# DGCR8 microprocessor complex subunit (DGCR8) in Gallus gallus [A0A1D5PPX8]

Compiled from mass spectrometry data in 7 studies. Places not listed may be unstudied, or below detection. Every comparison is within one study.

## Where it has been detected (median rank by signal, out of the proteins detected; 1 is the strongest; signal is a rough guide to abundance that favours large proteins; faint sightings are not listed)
midbrain	no. 2200 of 5800 (1 study)
bursa of Fabricius (Gallus gallus with Reticuloendotheliosis virus)	no. 2500 of 5600 (1 study)
DT40 cells	no. 3100 of 6100 (1 study)
chondrogenic micromass culture	no. 3800 of 5900 (1 study)

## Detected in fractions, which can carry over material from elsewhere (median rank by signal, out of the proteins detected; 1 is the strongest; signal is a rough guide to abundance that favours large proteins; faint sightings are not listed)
DT40 cells, chromatin	no. 1100 of 4200 (1 study)

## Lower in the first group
day 15 vs day 1 of chondrogenic culture [chondrogenic micromass cultures from chicken embryonic limb bud chondroprogenitor cells]: quantified only in Day 1 (n=3)
day 6 vs day 1 of chondrogenic culture [chondrogenic micromass cultures from chicken embryonic limb bud chondroprogenitor cells]: 2.9x (n=3)

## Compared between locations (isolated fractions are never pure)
migrasomes (collagen) vs cell body [Gallus gallus embryo cells]: 2x lower (n=3)
migrasomes (trypsin) vs cell body [Gallus gallus embryo cells]: 1.8x lower (n=2)

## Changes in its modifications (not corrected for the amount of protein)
S273+S277 phosphorylation (A0A1D5PPX8): diapause (cold storage at 16 °C for about a week) vs fresh [chicken embryos (blastoderm)]: 1.6x higher (n=3)
S273+S277 phosphorylation (A0A1D5PPX8): 4 h incubation at 37.8 °C vs diapause [chicken embryos (blastoderm)]: 1.4x lower (n=3)
S379 phosphorylation (A0A1D5PPX8): 4 h incubation at 37.8 °C vs diapause [chicken embryos (blastoderm)]: 1.5x higher (n=3)